**Sus scrofa NUP37, Nucleoporin 37**

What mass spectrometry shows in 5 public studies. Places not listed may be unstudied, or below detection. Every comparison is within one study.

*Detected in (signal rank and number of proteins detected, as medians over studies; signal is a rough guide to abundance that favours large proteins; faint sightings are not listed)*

  pancreatic ductal organoids; rank 2600 of 8300 (1 study)
  liver; rank 3000 of 5600 (1 study)
  pancreas; rank 3100 of 6000 (1 study)
  lung; rank 3100 of 4600 (1 study)
  lung; rank 3700 of 6100 (1 study)